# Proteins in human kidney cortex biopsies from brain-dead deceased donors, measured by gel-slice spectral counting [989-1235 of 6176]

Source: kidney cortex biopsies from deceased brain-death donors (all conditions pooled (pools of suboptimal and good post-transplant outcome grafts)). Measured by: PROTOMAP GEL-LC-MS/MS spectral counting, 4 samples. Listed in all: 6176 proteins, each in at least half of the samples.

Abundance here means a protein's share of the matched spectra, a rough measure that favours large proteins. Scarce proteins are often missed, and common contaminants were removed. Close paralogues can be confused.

| Gene | Accession | Name | Amount (ppm) |
| --- | --- | --- | --- |
| CNN2 | Q99439 | Calponin-2 | 220 |
| PSMD3 | O43242 | 26S proteasome non-ATPase regulatory subunit 3 | 220 |
| PPIF | P30405 | Peptidyl-prolyl cis-trans isomerase F, mitochondrial | 220 |
| C9 | P02748 | Complement component C9 | 220 |
| NDUFS7 | O75251 | NADH dehydrogenase [ubiquinone] iron-sulfur protein 7, mitochondrial | 220 |
| WASHC5 | Q12768 | WASH complex subunit 5 | 220 |
| TNKS1BP1 | Q9C0C2 | 182 kDa tankyrase-1-binding protein | 220 |
| SRRT | Q9BXP5 | Serrate RNA effector molecule homolog | 220 |
| ATP6V1C1 | P21283 | V-type proton ATPase subunit C 1 | 220 |
| PRKACA | P17612 | cAMP-dependent protein kinase catalytic subunit alpha | 220 |
| TTC38 | Q5R3I4 | Tetratricopeptide repeat protein 38 | 220 |
| SCPEP1 | Q9HB40 | Retinoid-inducible serine carboxypeptidase | 220 |
| SEPTIN2 | Q15019 | Septin-2 | 220 |
| PRKCA | P17252 | Protein kinase C alpha type | 220 |
| PSMA2 | P25787 | Proteasome subunit alpha type-2 | 220 |
| COX6C | P09669 | Cytochrome c oxidase subunit 6C | 220 |
| RPL8 | P62917 | Large ribosomal subunit protein uL2 | 220 |
| GTF2I | P78347 | General transcription factor II-I | 220 |
| FKBP3 | Q00688 | Peptidyl-prolyl cis-trans isomerase FKBP3 | 220 |
| RPL27 | P61353 | Large ribosomal subunit protein eL27 | 220 |
| PAICS | P22234 | Bifunctional phosphoribosylaminoimidazole carboxylase/phosphoribosylaminoimidazole succinocarboxamide synthetase | 220 |
| ARL6IP5 | O75915 | PRA1 family protein 3 | 220 |
| GCDH | Q92947 | Glutaryl-CoA dehydrogenase, mitochondrial | 220 |
| UPF1 | Q92900 | Regulator of nonsense transcripts 1 | 220 |
| LLGL2 | Q6P1M3 | LLGL scribble cell polarity complex component 2 | 220 |
| PSMA4 | P25789 | Proteasome subunit alpha type-4 | 220 |
| RPL23 | P62829 | Large ribosomal subunit protein uL14 | 220 |
| RPS6KA1 | Q15418 | Ribosomal protein S6 kinase alpha-1 | 220 |
| ATP6V1D | Q9Y5K8 | V-type proton ATPase subunit D | 220 |
| CORO1B | Q9BR76 | Coronin-1B | 220 |
| H3-7 | Q5TEC6 | Histone H3-7 | 220 |
| CTSA | P10619 | Lysosomal protective protein | 220 |
| SNX3 | O60493 | Sorting nexin-3 | 220 |
| RPL30 | P62888 | Large ribosomal subunit protein eL30 | 220 |
| LACTB2 | Q53H82 | Endoribonuclease LACTB2 | 220 |
| TNS3 | Q68CZ2 | Tensin-3 | 210 |
| ITIH5 | Q86UX2 | Inter-alpha-trypsin inhibitor heavy chain H5 | 210 |
| SAMM50 | Q9Y512 | Sorting and assembly machinery component 50 homolog | 210 |
| SULT1A1 | P50225 | Sulfotransferase 1A1 | 210 |
| SNX5 | Q9Y5X3 | Sorting nexin-5 | 210 |
| RPS6 | P62753 | Small ribosomal subunit protein eS6 | 210 |
| SPR | P35270 | Sepiapterin reductase | 210 |
| RENBP | P51606 | N-acylglucosamine 2-epimerase | 210 |
| MYO1B | O43795 | Unconventional myosin-Ib | 210 |
| APOH | P02749 | Beta-2-glycoprotein 1 | 210 |
| SLC22A6 | Q4U2R8 | Solute carrier family 22 member 6 | 210 |
| RPL23A | P62750 | Large ribosomal subunit protein uL23 | 210 |
| FECH | P22830 | Ferrochelatase, mitochondrial | 210 |
| PPP1CA | P62136 | Serine/threonine-protein phosphatase PP1-alpha catalytic subunit | 210 |
| RPL26 | P61254 | Large ribosomal subunit protein uL24 | 210 |
| IMPA2 | O14732 | Inositol monophosphatase 2 | 210 |
| FUBP1 | Q96AE4 | Far upstream element-binding protein 1 | 210 |
| SERPINH1 | P50454 | Serpin H1 | 210 |
| MLYCD | O95822 | Malonyl-CoA decarboxylase, mitochondrial | 210 |
| CLINT1 | Q14677 | Clathrin interactor 1 | 210 |
| SLC13A3 | Q8WWT9 | Na(+)/dicarboxylate cotransporter 3 | 210 |
| SLC6A19 | Q695T7 | Sodium-dependent neutral amino acid transporter B(0)AT1 | 210 |
| APEX1 | P27695 | DNA repair nuclease/redox regulator APEX1 | 210 |
| CIRBP | Q14011 | Cold-inducible RNA-binding protein | 210 |
| RUVBL2 | Q9Y230 | RuvB-like 2 | 210 |
| NDUFS5 | O43920 | NADH dehydrogenase [ubiquinone] iron-sulfur protein 5 | 210 |
| ADAR | P55265 | Double-stranded RNA-specific adenosine deaminase | 210 |
| PARP4 | Q9UKK3 | Protein mono-ADP-ribosyltransferase PARP4 | 210 |
| CAPZA2 | P47755 | F-actin-capping protein subunit alpha-2 | 210 |
| XPO7 | Q9UIA9 | Exportin-7 | 210 |
| PML | P29590 | Protein PML | 210 |
| WASHC4 | Q2M389 | WASH complex subunit 4 | 210 |
| GNS | P15586 | N-acetylglucosamine-6-sulfatase | 210 |
| GLO1 | Q04760 | Lactoylglutathione lyase | 210 |
| HNRNPUL1 | Q9BUJ2 | Heterogeneous nuclear ribonucleoprotein U-like protein 1 | 210 |
| EIF2S3 | P41091 | Eukaryotic translation initiation factor 2 subunit 3 | 210 |
| GPD2 | P43304 | Glycerol-3-phosphate dehydrogenase, mitochondrial | 210 |
| PARVA | Q9NVD7 | Alpha-parvin | 210 |
| TJP2 | Q9UDY2 | Tight junction protein 2 | 200 |
| FAM162A | Q96A26 | Protein FAM162A | 200 |
| AMT | P48728 | Aminomethyltransferase, mitochondrial | 200 |
| GUSB | P08236 | Beta-glucuronidase | 200 |
| SMC1A | Q14683 | Structural maintenance of chromosomes protein 1A | 200 |
| DDX5 | P17844 | Probable ATP-dependent RNA helicase DDX5 | 200 |
| SLC25A24 | Q6NUK1 | Mitochondrial adenyl nucleotide antiporter SLC25A24 | 200 |
| SSBP1 | Q04837 | Single-stranded DNA-binding protein, mitochondrial | 200 |
| ITIH4 | Q14624 | Inter-alpha-trypsin inhibitor heavy chain H4 | 200 |
| REEP5 | Q00765 | Receptor expression-enhancing protein 5 | 200 |
| PSMD12 | O00232 | 26S proteasome non-ATPase regulatory subunit 12 | 200 |
| NIPSNAP3A | Q9UFN0 | Protein NipSnap homolog 3A | 200 |
| ATP6V1G1 | O75348 | V-type proton ATPase subunit G 1 | 200 |
| MOGS | Q13724 | Mannosyl-oligosaccharide glucosidase | 200 |
| CPNE3 | O75131 | Copine-3 | 200 |
| CLPTM1 | O96005 | Putative lipid scramblase CLPTM1 | 200 |
| RSU1 | Q15404 | Ras suppressor protein 1 | 200 |
| PSMC2 | P35998 | 26S proteasome regulatory subunit 7 | 200 |
| RPS14 | P62263 | Small ribosomal subunit protein uS11 | 200 |
| NDUFA11 | Q86Y39 | NADH dehydrogenase [ubiquinone] 1 alpha subcomplex subunit 11 | 200 |
| SACM1L | Q9NTJ5 | Phosphatidylinositol-3-phosphatase SAC1 | 200 |
| YWHAH | Q04917 | 14-3-3 protein eta | 200 |
| CUL5 | Q93034 | Cullin-5 | 200 |
| FAM151A | Q8WW52 | Protein FAM151A | 200 |
| H2BC11 | P06899 | Histone H2B type 1-J | 200 |
| ANP32A | P39687 | Acidic leucine-rich nuclear phosphoprotein 32 family member A | 200 |
| SCRIB | Q14160 | Protein scribble homolog | 200 |
| SCARB2 | Q14108 | Lysosome membrane protein 2 | 200 |
| TBC1D4 | O60343 | TBC1 domain family member 4 | 200 |
| COL1A2 | P08123 | Collagen alpha-2(I) chain | 200 |
| ACSF3 | Q4G176 | Malonate--CoA ligase ACSF3, mitochondrial | 200 |
| DCTN2 | Q13561 | Dynactin subunit 2 | 200 |
| PLG | P00747 | Plasminogen | 200 |
| PHPT1 | Q9NRX4 | 14 kDa phosphohistidine phosphatase | 200 |
| RPS20 | P60866 | Small ribosomal subunit protein uS10 | 200 |
| TFAM | Q00059 | Transcription factor A, mitochondrial | 200 |
| IDH3B | O43837 | Isocitrate dehydrogenase [NAD] subunit beta, mitochondrial | 200 |
| ALDH8A1 | Q9H2A2 | 2-aminomuconic semialdehyde dehydrogenase | 200 |
| KANK2 | Q63ZY3 | KN motif and ankyrin repeat domain-containing protein 2 | 200 |
| HNRNPA0 | Q13151 | Heterogeneous nuclear ribonucleoprotein A0 | 200 |
| EVPL | Q92817 | Envoplakin | 200 |
| H1-10 | Q92522 | Histone H1.10 | 200 |
| EIF4G2 | P78344 | Eukaryotic translation initiation factor 4 gamma 2 | 200 |
| RPS2 | P15880 | Small ribosomal subunit protein uS5 | 200 |
| NDUFA8 | P51970 | NADH dehydrogenase [ubiquinone] 1 alpha subcomplex subunit 8 | 200 |
| DGLUCY | Q7Z3D6 | D-glutamate cyclase, mitochondrial | 200 |
| HDAC6 | Q9UBN7 | Protein deacetylase HDAC6 | 200 |
| FLOT2 | Q14254 | Flotillin-2 | 200 |
| ASRGL1 | Q7L266 | Isoaspartyl peptidase/L-asparaginase | 200 |
| EIF3L | Q9Y262 | Eukaryotic translation initiation factor 3 subunit L | 200 |
| GCHFR | P30047 | GTP cyclohydrolase 1 feedback regulatory protein | 200 |
| CRIP2 | P52943 | Cysteine-rich protein 2 | 200 |
| HSD17B8 | Q92506 | (3R)-3-hydroxyacyl-CoA dehydrogenase | 200 |
| RTRAF | Q9Y224 | RNA transcription, translation and transport factor protein | 200 |
| RAI14 | Q9P0K7 | Ankycorbin | 190 |
| PLCG2 | P16885 | 1-phosphatidylinositol 4,5-bisphosphate phosphodiesterase gamma-2 | 190 |
| APOOL | Q6UXV4 | MICOS complex subunit MIC27 | 190 |
| PSMB1 | P20618 | Proteasome subunit beta type-1 | 190 |
| LBP | P18428 | Lipopolysaccharide-binding protein | 190 |
| SMS | P52788 | Spermine synthase | 190 |
| ECHDC2 | Q86YB7 | Enoyl-CoA hydratase domain-containing protein 2, mitochondrial | 190 |
| HDGF | P51858 | Hepatoma-derived growth factor | 190 |
| RPS17 | P08708 | Small ribosomal subunit protein eS17 | 190 |
| SEPTIN11 | Q9NVA2 | Septin-11 | 190 |
| SUN2 | Q9UH99 | SUN domain-containing protein 2 | 190 |
| RPL24 | P83731 | Large ribosomal subunit protein eL24 | 190 |
| PLS1 | Q14651 | Plastin-1 | 190 |
| MTOR | P42345 | Serine/threonine-protein kinase mTOR | 190 |
| PALM3 | A6NDB9 | Paralemmin-3 | 190 |
| SLC25A12 | O75746 | Electrogenic aspartate/glutamate antiporter SLC25A12, mitochondrial | 190 |
| CSRP2 | Q16527 | Cysteine and glycine-rich protein 2 | 190 |
| CRYM | Q14894 | Ketimine reductase mu-crystallin | 190 |
| NDUFB5 | O43674 | NADH dehydrogenase [ubiquinone] 1 beta subcomplex subunit 5, mitochondrial | 190 |
| BIN1 | O00499 | Myc box-dependent-interacting protein 1 | 190 |
| FSCN1 | Q16658 | Fascin | 190 |
| TPM2 | P07951 | Tropomyosin beta chain | 190 |
| QPRT | Q15274 | Nicotinate-nucleotide pyrophosphorylase [carboxylating] | 190 |
| CUL3 | Q13618 | Cullin-3 | 190 |
| ARHGEF12 | Q9NZN5 | Rho guanine nucleotide exchange factor 12 | 190 |
| AK1 | P00568 | Adenylate kinase isoenzyme 1 | 190 |
| HIP1 | O00291 | Huntingtin-interacting protein 1 | 190 |
| BSG | P35613 | Basigin | 190 |
| TXNRD2 | Q9NNW7 | Thioredoxin reductase 2, mitochondrial | 190 |
| PPP1R7 | Q15435 | Protein phosphatase 1 regulatory subunit 7 | 190 |
| FIS1 | Q9Y3D6 | Mitochondrial fission 1 protein | 190 |
| UNC45A | Q9H3U1 | Protein unc-45 homolog A | 190 |
| ABHD11 | Q8NFV4 | sn-1-specific diacylglycerol lipase ABHD11 | 190 |
| DPP7 | Q9UHL4 | Dipeptidyl peptidase 2 | 190 |
| ACY3 | Q96HD9 | N-acyl-aromatic-L-amino acid amidohydrolase (carboxylate-forming) | 190 |
| AMACR | Q9UHK6 | Alpha-methylacyl-CoA racemase | 190 |
| SNX6 | Q9UNH7 | Sorting nexin-6 | 190 |
| DIAPH1 | O60610 | Protein diaphanous homolog 1 | 190 |
| LAMP1 | P11279 | Lysosome-associated membrane glycoprotein 1 | 190 |
| PSMC1 | P62191 | 26S proteasome regulatory subunit 4 | 190 |
| OCIAD1 | Q9NX40 | OCIA domain-containing protein 1 | 190 |
| GAK | O14976 | Cyclin-G-associated kinase | 190 |
| CAVIN1 | Q6NZI2 | Caveolae-associated protein 1 | 190 |
| NAPA | P54920 | Alpha-soluble NSF attachment protein | 190 |
| PRODH | O43272 | Proline dehydrogenase 1, mitochondrial | 190 |
| PDPR | Q8NCN5 | Pyruvate dehydrogenase phosphatase regulatory subunit, mitochondrial | 180 |
| SKIC3 | Q6PGP7 | Superkiller complex protein 3 | 180 |
| PPP5C | P53041 | Serine/threonine-protein phosphatase 5 | 180 |
| MTTP | P55157 | Microsomal triglyceride transfer protein large subunit | 180 |
| RPL35A | P18077 | Large ribosomal subunit protein eL33 | 180 |
| LARS1 | Q9P2J5 | Leucine--tRNA ligase, cytoplasmic | 180 |
| KHDRBS1 | Q07666 | KH domain-containing, RNA-binding, signal transduction-associated protein 1 | 180 |
| DYNC1I2 | Q13409 | Cytoplasmic dynein 1 intermediate chain 2 | 180 |
| RAD50 | Q92878 | DNA repair protein RAD50 | 180 |
| SMC3 | Q9UQE7 | Structural maintenance of chromosomes protein 3 | 180 |
| PTPN23 | Q9H3S7 | Tyrosine-protein phosphatase non-receptor type 23 | 180 |
| SEC23B | Q15437 | Protein transport protein Sec23B | 180 |
| ITGAV | P06756 | Integrin alpha-V | 180 |
| CRYAA | P02489 | Alpha-crystallin A chain | 180 |
| CDHR2 | Q9BYE9 | Cadherin-related family member 2 | 180 |
| CLUH | O75153 | Clustered mitochondria protein homolog | 180 |
| ACAD8 | Q9UKU7 | Isobutyryl-CoA dehydrogenase, mitochondrial | 180 |
| TOR1AIP1 | Q5JTV8 | Torsin-1A-interacting protein 1 | 180 |
| HSPH1 | Q92598 | Heat shock protein 105 kDa | 180 |
| AGPAT3 | Q9NRZ7 | 1-acyl-sn-glycerol-3-phosphate acyltransferase gamma | 180 |
| VAC14 | Q08AM6 | Protein VAC14 homolog | 180 |
| SERPINF1 | P36955 | Pigment epithelium-derived factor | 180 |
| RPL38 | P63173 | Large ribosomal subunit protein eL38 | 180 |
| TPD52L2 | O43399 | Tumor protein D54 | 180 |
| H1-2 | P16403 | Histone H1.2 | 180 |
| NDUFA5 | Q16718 | NADH dehydrogenase [ubiquinone] 1 alpha subcomplex subunit 5 | 180 |
| PPP2CA | P67775 | Serine/threonine-protein phosphatase 2A catalytic subunit alpha isoform | 180 |
| FARSB | Q9NSD9 | Phenylalanine--tRNA ligase beta subunit | 180 |
| TBCA | O75347 | Tubulin-specific chaperone A | 180 |
| ALDH18A1 | P54886 | Delta-1-pyrroline-5-carboxylate synthase | 180 |
| SEC61A1 | P61619 | Protein transport protein Sec61 subunit alpha isoform 1 | 180 |
| CACYBP | Q9HB71 | Calcyclin-binding protein | 180 |
| RPS23 | P62266 | Small ribosomal subunit protein uS12 | 180 |
| HNRNPH3 | P31942 | Heterogeneous nuclear ribonucleoprotein H3 | 180 |
| PA2G4 | Q9UQ80 | Proliferation-associated protein 2G4 | 180 |
| PPP1R12A | O14974 | Protein phosphatase 1 regulatory subunit 12A | 180 |
| PSMC4 | P43686 | 26S proteasome regulatory subunit 6B | 180 |
| ATP5MK | Q96IX5 | ATP synthase F(0) complex subunit k, mitochondrial | 180 |
| EIF4A3 | P38919 | Eukaryotic initiation factor 4A-III | 180 |
| PSMC3 | P17980 | 26S proteasome regulatory subunit 6A | 180 |
| IGLC2 | P0DOY2 | Immunoglobulin lambda constant 2 | 180 |
| PECR | Q9BY49 | Peroxisomal trans-2-enoyl-CoA reductase | 180 |
| ACSL4 | O60488 | Long-chain-fatty-acid--CoA ligase 4 | 180 |
| LARS2 | Q15031 | Leucine--tRNA ligase, mitochondrial | 180 |
| SNRPB | P14678 | Small nuclear ribonucleoprotein-associated proteins B and B' | 180 |
| CCDC93 | Q567U6 | Coiled-coil domain-containing protein 93 | 180 |
| VASP | P50552 | Vasodilator-stimulated phosphoprotein | 180 |
| CA12 | O43570 | Carbonic anhydrase 12 | 180 |
| ARPC3 | O15145 | Actin-related protein 2/3 complex subunit 3 | 180 |
| RAB11FIP5 | Q9BXF6 | Rab11 family-interacting protein 5 | 180 |
| SARS1 | P49591 | Serine--tRNA ligase, cytoplasmic | 180 |
| TPP2 | P29144 | Tripeptidyl-peptidase 2 | 170 |
| LYPLAL1 | Q5VWZ2 | Lysophospholipase-like protein 1 | 170 |
| SRP14 | P37108 | Signal recognition particle 14 kDa protein | 170 |
| GPD1L | Q8N335 | Glycerol-3-phosphate dehydrogenase 1-like protein | 170 |
| PCYT2 | Q99447 | Ethanolamine-phosphate cytidylyltransferase | 170 |
| PNPLA6 | Q8IY17 | Patatin-like phospholipase domain-containing protein 6 | 170 |
| NDUFB4 | O95168 | NADH dehydrogenase [ubiquinone] 1 beta subcomplex subunit 4 | 170 |
| VPS13A | Q96RL7 | Intermembrane lipid transfer protein VPS13A | 170 |
| MT-ATP6 | P00846 | ATP synthase F(0) complex subunit a | 170 |
| PPA1 | Q15181 | Inorganic pyrophosphatase | 170 |
| AP3D1 | O14617 | AP-3 complex subunit delta-1 | 170 |
| RPL17 | P18621 | Large ribosomal subunit protein uL22 | 170 |
| ECHDC1 | Q9NTX5 | Ethylmalonyl-CoA decarboxylase | 170 |
| PMPCA | Q10713 | Mitochondrial-processing peptidase subunit alpha | 170 |
| CAPG | P40121 | Macrophage-capping protein | 170 |
| RPS12 | P25398 | Small ribosomal subunit protein eS12 | 170 |
| SORBS2 | O94875 | Sorbin and SH3 domain-containing protein 2 | 170 |
| MAPRE1 | Q15691 | Microtubule-associated protein RP/EB family member 1 | 170 |
| TXNRD1 | Q16881 | Thioredoxin reductase 1, cytoplasmic | 170 |
| ALDH16A1 | Q8IZ83 | Aldehyde dehydrogenase family 16 member A1 | 170 |
| SLC22A8 | Q8TCC7 | Organic anion transporter 3 | 170 |
| SART3 | Q15020 | Spliceosome associated factor 3, U4/U6 recycling protein | 170 |
| SRSF6 | Q13247 | Serine/arginine-rich splicing factor 6 | 170 |
| TACO1 | Q9BSH4 | Translational activator of cytochrome c oxidase 1 | 170 |